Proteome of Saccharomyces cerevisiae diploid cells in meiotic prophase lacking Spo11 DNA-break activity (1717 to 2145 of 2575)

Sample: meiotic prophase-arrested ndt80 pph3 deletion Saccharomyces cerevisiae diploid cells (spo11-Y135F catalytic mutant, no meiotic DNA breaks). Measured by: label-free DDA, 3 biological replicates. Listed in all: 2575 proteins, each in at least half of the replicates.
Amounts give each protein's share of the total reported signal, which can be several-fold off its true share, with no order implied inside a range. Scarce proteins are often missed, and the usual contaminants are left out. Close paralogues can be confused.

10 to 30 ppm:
gene_name,name
ABD1,mRNA cap guanine-N(7) methyltransferase
ABZ2,Aminodeoxychorismate lyase
ADD66,Proteasome assembly chaperone 2
ADE8,Phosphoribosylglycinamide formyltransferase
ADI1,Acireductone dioxygenase
AFG1,Protein AFG1
AFG2,ATPase family gene 2 protein
AIM21,Altered inheritance of mitochondria protein 21
AIM36,"Altered inheritance of mitochondria protein 36, mitochondrial"
AKL1,Serine/threonine-protein kinase AKL1
ALE1,Lysophospholipid acyltransferase
ALG1,Chitobiosyldiphosphodolichol beta-mannosyltransferase
ANT1,Peroxisomal adenine nucleotide transporter 1
APL5,AP-3 complex subunit delta
APN1,Apurinic-apyrimidinic endonuclease 1
APS3,AP-3 complex subunit sigma
ARL1,ADP-ribosylation factor-like protein 1
ARP7,Actin-related protein 7
ARP9,Actin-like protein ARP9
ASG1,Activator of stress genes 1
ASK10,Activator of SKN7 protein 10
ASP1,L-asparaginase 1
ATG11,Autophagy-related protein 11
ATG18,Autophagy-related protein 18
ATG20,Autophagy-related protein 20
ATG21,Autophagy-related protein 21
ATG3,Autophagy-related protein 3
ATG34,Autophagy-related protein 34
ATG4,Cysteine protease ATG4
ATO2,Ammonia transport outward protein 2
AVT1,Vacuolar amino acid transporter 1
AZF1,Transcription factor AZF1
BCP1,Protein BCP1
BET4,Geranylgeranyl transferase type-2 subunit alpha
BFR2,Protein BFR2
BIG1,Protein BIG1
BLM10,Proteasome activator BLM10
BNA1,"3-hydroxyanthranilate 3,4-dioxygenase"
BNA3,Probable kynurenine--oxoglutarate transaminase BNA3
BOP2,Protein BOP2
BPH1,Beige protein homolog 1
BRE1,E3 ubiquitin-protein ligase BRE1
BUD2,Inhibitory regulator protein BUD2/CLA2
BUD6,Bud site selection protein 6
BZZ1,Protein BZZ1
CAB1,Pantothenate kinase CAB1
CAB5,Dephospho-CoA kinase CAB5
CAD1,AP-1-like transcription factor YAP2
CBP4,Assembly factor CBP4
CCW14,Covalently-linked cell wall protein 14
CDC1,Cell division control protein 1
CDC25,Cell division control protein 25
CDC31,Cell division control protein 31
CDC9,DNA ligase 1
CEX1,Cytoplasmic export protein 1
CGI121,EKC/KEOPS complex subunit CGI121
CHA1,Catabolic L-serine/threonine dehydratase
CHD1,Chromo domain-containing protein 1
CKA1,Casein kinase II subunit alpha
CLD1,"Cardiolipin-specific deacylase 1, mitochondrial"
CLP1,mRNA cleavage and polyadenylation factor CLP1
CMC4,"Cx9C motif-containing protein 4, mitochondrial"
CMK1,Calcium/calmodulin-dependent protein kinase I
CMS1,Protein CMS1
COA1,Cytochrome c oxidase assembly factor 1
COX19,Cytochrome c oxidase assembly protein COX19
COX20,"Cytochrome c oxidase assembly protein COX20, mitochondrial"
COX7,"Cytochrome c oxidase subunit 7, mitochondrial"
CPP1,Lipid-anchored plasma membrane protein CPP1
CSL4,Exosome complex component CSL4
CSM1,Monopolin complex subunit CSM1
CTR3,Copper transport protein CTR3
CTT1,Catalase T
DAP2,Dipeptidyl aminopeptidase B
DBP2,ATP-dependent RNA helicase DBP2
DBP9,ATP-dependent RNA helicase DBP9
DCP1,mRNA-decapping enzyme subunit 1
DDR48,Stress protein DDR48
DOM34,Protein DOM34
DOS2,Protein DOS2
DRE2,Fe-S cluster assembly protein DRE2
DRS1,ATP-dependent RNA helicase DRS1
DST1,Transcription elongation factor S-II
DYN2,"Dynein light chain 1, cytoplasmic"
EAF3,Chromatin modification-related protein EAF3
ECI1,"3,2-trans-enoyl-CoA isomerase"
ECM16,Probable ATP-dependent RNA helicase DHR1
EFM1,Protein-lysine N-methyltransferase EFM1
EFR3,Protein EFR3
EGH1,Ergosteryl-beta-glucosidase
EHD3,Small ribosomal subunit protein mS47
EMC4,ER membrane protein complex subunit 4
ENP1,Essential nuclear protein 1
EOS1,N-glycosylation protein EOS1
ERG7,Lanosterol synthase ERG7
ERJ5,ER-localized J domain-containing protein 5
FCP1,RNA polymerase II subunit A C-terminal domain phosphatase
FDH1/FDH2,Formate dehydrogenase 1
FET3,Iron transport multicopper oxidase FET3
FMC1,"ATP synthase assembly factor FMC1, mitochondrial"
FMN1,Riboflavin kinase
FMP40,"Protein adenylyltransferase SelO, mitochondrial"
FMP45,SUR7 family protein FMP45
FOL1,Folic acid synthesis protein FOL1
FSH3,Family of serine hydrolases 3
GAA1,GPI transamidase component GAA1
GBP2,Serine/arginine (SR)-type shuttling mRNA binding protein GBP2
GCD10,tRNA (adenine(58)-N(1))-methyltransferase non-catalytic subunit TRM6
GCD14,tRNA (adenine(58)-N(1))-methyltransferase catalytic subunit TRM61
GCN2,eIF-2-alpha kinase GCN2
GDA1,Guanosine-diphosphatase
GIP4,GLC7-interacting protein 4
GIR2,Protein GIR2
GLO2,"Hydroxyacylglutathione hydrolase, cytoplasmic isozyme"
GOS1,Golgi SNAP receptor complex member 1
GPG1,Heterotrimeric G protein gamma subunit GPG1
GTB1,Glucosidase 2 subunit beta
GYL1,Probable GTPase-activating protein GYL1
GYP5,GTPase-activating protein GYP5
HDA1,Histone deacetylase HDA1
HEM3,Porphobilinogen deaminase
HEM4,Uroporphyrinogen-III synthase
HFM1,ATP-dependent DNA helicase MER3
HIF1,HAT1-interacting factor 1
HIR2,Protein HIR2
HNT2,Bis(5'-adenosyl)-triphosphatase
HOS3,Histone deacetylase HOS3
HRB1,Serine/arginine (SR)-type shuttling mRNA binding protein HRB1
HSF1,Heat shock transcription factor
HSH155,U2 snRNP component HSH155
HSM3,DNA mismatch repair protein HSM3
HST2,NAD-dependent protein deacetylase HST2
HXT2,High-affinity glucose transporter HXT2
ICE2,Protein ICE2
IDP3,Isocitrate dehydrogenase [NADP]
IKI3,Elongator complex protein 1
IMG1,Large ribosomal subunit protein bL19m
INO80,Chromatin-remodeling ATPase INO80
INP53,Polyphosphatidylinositol phosphatase INP53
INP54,"Phosphatidylinositol 4,5-bisphosphate 5-phosphatase INP54"
IOC2,ISWI one complex protein 2
IPL1,Aurora kinase
IRC21,Increased recombination centers protein 21
ISC1,Inositol phosphosphingolipids phospholipase C
ISM1,"Isoleucine--tRNA ligase, mitochondrial"
JSN1,Protein JSN1
KCS1,Inositol hexakisphosphate kinase 1
KEL1,Kelch repeat-containing protein 1
KIC1,Serine/threonine-protein kinase KIC1
KNS1,Dual specificity protein kinase KNS1
KRE9,Cell wall synthesis protein KRE9
KRI1,Protein KRI1
KTI12,Protein KTI12
KTR1,"Alpha-1,2 mannosyltransferase KTR1"
LAS17,Proline-rich protein LAS17
LCB4,Sphingoid long chain base kinase 4
LOA1,Lysophosphatidic acid:oleoyl-CoA acyltransferase 1
LOC1,60S ribosomal subunit assembly/export protein LOC1
LSM7,LSM complex subunit LSM7
MAD1,Spindle assembly checkpoint component MAD1
MAD2,Mitotic spindle checkpoint component MAD2
MAG1,DNA-3-methyladenine glycosylase
MAK11,Protein MAK11
MAK21,Ribosome biogenesis protein MAK21
MAK5,ATP-dependent RNA helicase MAK5
MCM2,DNA replication licensing factor MCM2
MCT1,"Malonyl CoA-acyl carrier protein transacylase, mitochondrial"
MCX1,"ATP-dependent clpX-like chaperone, mitochondrial"
MDM20,N-terminal acetyltransferase B complex subunit MDM20
MDS3,Negative regulator of sporulation MDS3
MDV1,Mitochondrial division protein 1
MEF2,"Ribosome-releasing factor 2, mitochondrial"
MET10,Sulfite reductase [NADPH] flavoprotein component
MGR2,Protein MGR2
MHR1,Large ribosomal subunit protein mL67
MIC12,MICOS complex subunit MIC12
MIX14,Mitochondrial intermembrane space cysteine motif-containing protein MIX14
MIX23,Mitochondrial intermembrane space cysteine motif-containing protein MIX23
MMT2,Mitochondrial metal transporter 2
MNN10,"Probable alpha-1,6-mannosyltransferase MNN10"
MNN2,"Alpha-1,2-mannosyltransferase MNN2"
MNS1,"Endoplasmic reticulum mannosyl-oligosaccharide 1,2-alpha-mannosidase"
MPC1,Mitochondrial pyruvate carrier 1
MPC54,Meiotic plaque component protein 54
MPO1,2-hydroxy-palmitic acid dioxygenase MPO1
MPT5,Suppressor protein MPT5
MRI1,Methylthioribose-1-phosphate isomerase
MRP20,Large ribosomal subunit protein uL23m
MRP49,Large ribosomal subunit protein mL61
MRPL10,Large ribosomal subunit protein uL15m
MRPL11,Large ribosomal subunit protein uL10m
MRPL17,Large ribosomal subunit protein mL46
MRPL22,Large ribosomal subunit protein uL22m
MRPL33,Large ribosomal subunit protein uL30m
MRPL38,Large ribosomal subunit protein uL14m
MRPL49,Large ribosomal subunit protein bL21m
MRPS12,Small ribosomal subunit protein uS12m
MRPS9,Small ribosomal subunit protein uS9m
MRS4,Mitochondrial RNA-splicing protein MRS4
MRX3,MIOREX complex component 3
MSC3,Meiotic sister-chromatid recombination protein 3
MSD1,"Aspartate--tRNA ligase, mitochondrial"
MSF1,"Phenylalanine--tRNA ligase, mitochondrial"
MSH6,DNA mismatch repair protein MSH6
MSP1,Outer mitochondrial transmembrane helix translocase
MSW1,"Tryptophan--tRNA ligase, mitochondrial"
MSY1,"Tyrosine--tRNA ligase, mitochondrial"
MTR10,mRNA transport regulator MTR10
MUK1,Protein MUK1
MYO4,Myosin-4
NAB6,RNA-binding protein NAB6
NAN1,NET1-associated nuclear protein 1
NCA2,Nuclear control of ATPase protein 2
NEO1,Phospholipid-transporting ATPase NEO1
NHP2,H/ACA ribonucleoprotein complex subunit NHP2
NMA1,Nicotinamide/nicotinic acid mononucleotide adenylyltransferase 1
NMD3,60S ribosomal export protein NMD3
NMT1,Glycylpeptide N-tetradecanoyltransferase
NOC3,Nucleolar complex-associated protein 3
NOP6,Nucleolar protein 6
NOT3,General negative regulator of transcription subunit 3
NSA1,Ribosome biogenesis protein NSA1
NUP100,Nucleoporin NUP100/NSP100
NUP53,Nucleoporin NUP53
NUP82,Nucleoporin NUP82
OAF1,Oleate-activated transcription factor 1
OCA5,Oxidant-induced cell-cycle arrest protein 5
ORM1,Protein ORM1
OSH6,Oxysterol-binding protein homolog 6
OST3,Dolichyl-diphosphooligosaccharide--protein glycosyltransferase subunit 3
PAC10,Prefoldin subunit 3
PAF1,RNA polymerase II-associated protein 1
PAM16,Mitochondrial import inner membrane translocase subunit TIM16
PBP2,PAB1-binding protein 2
PBP4,Protein PBP4
PCD1,"Peroxisomal coenzyme A diphosphatase 1, peroxisomal"
PDC5,Pyruvate decarboxylase isozyme 2
PDR17,Phosphatidylinositol transfer protein PDR17
PEP8,Carboxypeptidase Y-deficient protein 8
PGA3,Plasma membrane-associated coenzyme Q6 reductase PGA3
PGD1,Mediator of RNA polymerase II transcription subunit 3
PHO13,4-nitrophenylphosphatase
PHO2,Regulatory protein PHO2
PHO89,Phosphate permease PHO89
PHO92,Methylated RNA-binding protein 1
PIB1,E3 ubiquitin-protein ligase PIB1
PLB1,Lysophospholipase 1
POS5,"NADH kinase POS5, mitochondrial"
PPM1,Leucine carboxyl methyltransferase 1
PRM4,Pheromone-regulated membrane protein 4
PRO1,Glutamate 5-kinase
PRS2,Ribose-phosphate pyrophosphokinase 2
PSD1,"Phosphatidylserine decarboxylase proenzyme 1, mitochondrial"
PTC1,Protein phosphatase 2C homolog 1
PTH2,Peptidyl-tRNA hydrolase 2
PTK2,Serine/threonine-protein kinase PTK2/STK2
PTM1,Membrane protein PTM1
PUF4,Pumilio homology domain family member 4
PUF6,Pumilio homology domain family member 6
PUS1,tRNA pseudouridine synthase 1
PUS4,tRNA pseudouridine synthase 4
PWP1,Periodic tryptophan protein 1
RAD3,General transcription and DNA repair factor IIH helicase subunit XPD/RAD3
RAT1,5'-3' exoribonuclease 2
RBD2,Rhomboid-type serine protease 2
RBG1,Ribosome-interacting GTPase 1
RCR1,Protein RCR1
REG1,Resistance to glucose repression protein 1
RER1,Protein RER1
RFC1,Replication factor C subunit 1
RHO5,GTP-binding protein RHO5
RIB5,Riboflavin synthase
RIX1,Pre-rRNA-processing protein RIX1
RIX7,Ribosome biogenesis ATPase RIX7
RLP7,Ribosome biogenesis protein RLP7
RMD9,"RNA-binding protein RMD9, mitochondrial"
ROK1,ATP-dependent RNA helicase ROK1
RPA43,DNA-directed RNA polymerase I subunit RPA43
RPA49,DNA-directed RNA polymerase I subunit RPA49
RPB4,DNA-directed RNA polymerase II subunit RPB4
RPB5,"DNA-directed RNA polymerases I, II, and III subunit RPABC1"
RPD3,Histone deacetylase RPD3
RPF2,Ribosome biogenesis protein RPF2
RPL22B,Large ribosomal subunit protein eL22B
RPN14,26S proteasome regulatory subunit RPN14
RPO31,DNA-directed RNA polymerase III subunit RPC1
RQC2,Ribosome quality control complex subunit 2
RRF1,"Ribosome-recycling factor, mitochondrial"
RRP1,Ribosomal RNA-processing protein 1
RRP42,Exosome complex component RRP42
RSC2,Chromatin structure-remodeling complex subunit RSC2
RSC3,Chromatin structure-remodeling complex protein RSC3
RSC58,Chromatin structure-remodeling complex protein RSC58
RSM25,Small ribosomal subunit protein mS23
RSM28,Small ribosomal subunit protein mS46
RTR1,RNA polymerase II subunit B1 CTD phosphatase RTR1
RTS3,Protein phosphatase type 2A regulatory subunit RTS3
RTT102,Regulator of Ty1 transposition protein 102
SAP155,SIT4-associating protein SAP155
SBH1,Protein transport protein SBH1
SCJ1,DnaJ-related protein SCJ1
SCY1,Protein kinase-like protein SCY1
SDC1,COMPASS component SDC1
SDH5,"Succinate dehydrogenase assembly factor 2, mitochondrial"
SEC11,Signal peptidase complex catalytic subunit SEC11
SEC39,Protein transport protein SEC39
SEC62,Translocation protein SEC62
SEC65,Signal recognition particle subunit SEC65
SEC8,Exocyst complex component SEC8
SED4,Putative guanine nucleotide-exchange factor SED4
SEM1,26S proteasome complex subunit SEM1
SGD1,Suppressor of glycerol defect protein 1
SIP2,SNF1 protein kinase subunit beta-2
SKI2,Antiviral helicase SKI2
SKI6,Exosome complex component SKI6
SKI8,Antiviral protein SKI8
SLM4,Protein SLM4
SMD1,Small nuclear ribonucleoprotein Sm D1
SMD2,Small nuclear ribonucleoprotein Sm D2
SMD3,Small nuclear ribonucleoprotein Sm D3
SMY1,Kinesin-related protein SMY1
SNF5,SWI/SNF chromatin-remodeling complex subunit SNF5
SNU71,U1 small nuclear ribonucleoprotein component SNU71
SNX3,Sorting nexin-3
SPC19,DASH complex subunit SPC19
SPC2,Signal peptidase complex subunit 2
SPE2,S-adenosylmethionine decarboxylase proenzyme
SPO11,Meiosis-specific protein SPO11
SPO14,Phospholipase D1
SPT15,TATA-box-binding protein
SQT1,Ribosome assembly protein SQT1
SRP102,Signal recognition particle receptor subunit beta
SRP21,Signal recognition particle subunit SRP21
SRY1,L-threo-3-hydroxyaspartate ammonia-lyase
SSF1,Ribosome biogenesis protein SSF1
SSU72,RNA polymerase II subunit A C-terminal domain phosphatase SSU72
STU2,Protein STU2
SVL3,Styryl dye vacuolar localization protein 3
SWA2,Auxilin-like clathrin uncoating factor SWA2
SWD2,COMPASS component SWD2
SYO1,Synchronized import protein 1
TAF6,SAGA complex/transcription factor TFIID complex subunit TAF6
TBF1,Protein TBF1
TCD2,tRNA threonylcarbamoyladenosine dehydratase 2
TED1,Protein TED1
TGL3,Triacylglycerol lipase 3
TGL4,Triacylglycerol lipase 4
TIM54,Mitochondrial import inner membrane translocase subunit TIM54
TIP41,Type 2A phosphatase activator TIP41
TPK1,cAMP-dependent protein kinase type 1
TRM1,"tRNA (guanine(26)-N(2))-dimethyltransferase, mitochondrial"
TRM112,Multifunctional methyltransferase subunit TRM112
TRM2,tRNA (uracil(54)-C(5))-methyltransferase
TRM3,tRNA (guanosine(18)-2'-O)-methyltransferase
TRM8,tRNA (guanine-N(7)-)-methyltransferase
TRM82,tRNA (guanine-N(7)-)-methyltransferase non-catalytic subunit TRM82
TRR2,"Thioredoxin reductase 2, mitochondrial"
TUB4,Tubulin gamma chain
TYR1,Prephenate dehydrogenase [NADP(+)]
UBA4,Adenylyltransferase and sulfurtransferase UBA4
UBC7,Ubiquitin-conjugating enzyme E2 7
UBR1,E3 ubiquitin-protein ligase UBR1
UGO1,Mitochondrial fusion and transport protein UGO1
URB1,Nucleolar pre-ribosomal-associated protein 1
USA1,U1 SNP1-associating protein 1
UTP10,U3 small nucleolar RNA-associated protein 10
UTP13,U3 small nucleolar RNA-associated protein 13
UTP15,U3 small nucleolar RNA-associated protein 15
UTP22,U3 small nucleolar RNA-associated protein 22
UTP8,U3 small nucleolar RNA-associated protein 8
UTR2,Congo red hypersensitive protein 2
UTR4,Enolase-phosphatase E1
VAR1,Small ribosomal subunit protein uS3m
VID27,Vacuolar import and degradation protein 27
VID28,GID complex subunit 5
VPS35,Vacuolar protein sorting-associated protein 35
VPS5,Vacuolar protein sorting-associated protein 5
VPS53,Vacuolar protein sorting-associated protein 53
VPS60,Vacuolar protein-sorting-associated protein 60
VRP1,Verprolin
WHI2,Growth regulation protein
WHI4,Protein WHI4
WTM2,Transcriptional modulator WTM2
YAP1,AP-1-like transcription factor YAP1
YAP1802,Clathrin coat assembly protein AP180B
YAP3,AP-1-like transcription factor YAP3
YBL055C,Deoxyribonuclease Tat-D
YBR096W,Probable thioesterase YBR096W
YBR137W,UPF0303 protein YBR137W
YBR241C,Probable metabolite transport protein YBR241C
YBR287W,Uncharacterized transporter YBR287W
YCK1,Casein kinase I homolog 1
YCR051W,Ankyrin repeat-containing protein YCR051W
YCR090C,UPF0587 protein YCR090C
YDR262W,FAS1 domain-containing protein YDR262W
YER079W,Uncharacterized protein YER079W
YER152C,Uncharacterized protein YER152C
YFH7,ATP-dependent kinase YFH7
YGL081W,Uncharacterized protein YGL081W
YGL082W,Uncharacterized protein YGL082W
YGL159W,Uncharacterized protein YGL159W
YGL185C,Putative 2-hydroxyacid dehydrogenase YGL185C
YGR017W,Uncharacterized protein YGR017W
YGR111W,Uncharacterized protein YGR111W
YGR210C,Uncharacterized GTP-binding protein YGR210C
YHI9,Uncharacterized isomerase YHI9
YIF1,Protein transport protein YIF1
YIL055C,Uncharacterized protein YIL055C
YIR035C,Uncharacterized oxidoreductase YIR035C
YJL132W,Uncharacterized protein YJL132W
YJU3,Monoglyceride lipase
YKL063C,Uncharacterized protein YKL063C
YLR287C,Uncharacterized protein YLR287C
YLR352W,F-box protein YLR352W
YMR074C,Uncharacterized protein YMR074C
YNL035C,Uncharacterized WD repeat-containing protein YNL035C
YNR040W,Uncharacterized protein YNR040W
YOL107W,Transmembrane protein 115 homolog
YOR020W-A,Uncharacterized protein YOR020W-A
YOR131C,Uncharacterized hydrolase YOR131C
YOS1,Protein transport protein YOS1
YPL109C,"ABC1 family protein YPL109C, mitochondrial"
YPL247C,WD repeat-containing protein YPL247C
YPT53,GTP-binding protein YPT53
YSC84,Protein YSC84
YSW1,Spore-specific protein YSW1
YVC1,Calcium channel YVC1
YVH1,Tyrosine-protein phosphatase YVH1
ZIM17,Mitochondrial protein import protein ZIM17